== Canis lupus RAB23, RAB23, member RAS oncogene family ==

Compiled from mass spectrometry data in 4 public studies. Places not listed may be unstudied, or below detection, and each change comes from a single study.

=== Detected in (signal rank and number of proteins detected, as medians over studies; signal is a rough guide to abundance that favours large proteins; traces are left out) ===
• endothelial colony-forming cells	#2700 of 7200 (1 study)

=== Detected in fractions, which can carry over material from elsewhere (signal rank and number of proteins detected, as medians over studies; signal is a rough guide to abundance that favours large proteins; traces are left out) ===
• dog uterine stromal cells, extracellular vesicles	#480 of 2200 (1 study)

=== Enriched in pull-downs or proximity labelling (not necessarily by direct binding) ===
• anti-GFP pull-downs from MDCK-C7 cells expressing tagged human claudins or GFP | claudin 9 pull-down vs GFP alone | 12× (n=4)

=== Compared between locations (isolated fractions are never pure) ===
• pooled cerebrospinal fluid from dogs | SEC fraction 3 vs SEC fraction 5 | quantified only in SEC fraction 3 (n=3)